# mnmE (tRNA modification GTPase MnmE), Helicobacter pylori

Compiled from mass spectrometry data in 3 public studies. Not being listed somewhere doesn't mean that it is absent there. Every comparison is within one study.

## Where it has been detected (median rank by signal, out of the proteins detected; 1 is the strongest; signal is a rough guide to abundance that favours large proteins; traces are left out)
cultured cells — no. 680 of 1100 (3 studies, 590 to 1100)

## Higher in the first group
trypsin shaving vs no trypsin, 10 min, unfixed cells — shaving supernatant of live Helicobacter pylori strain J99 cells — 3x (n=4)
trypsin shaving vs no trypsin, 20 min, unfixed cells — shaving supernatant of live Helicobacter pylori strain J99 cells — 4.1x (n=4)
trypsin shaving vs no trypsin, 30 min, unfixed cells — shaving supernatant of live Helicobacter pylori strain J99 cells — 4.5x (n=4)